deoxyDHCer 23:0

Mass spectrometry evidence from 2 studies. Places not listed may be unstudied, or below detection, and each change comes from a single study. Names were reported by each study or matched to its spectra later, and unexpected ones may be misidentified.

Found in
* epididymal adipose tissue (Mus musculus) [1 study]
* cerebral cortex (Mus musculus) [1 study]
* liver (Mus musculus) [1 study]
* skeletal muscle (Mus musculus) [1 study]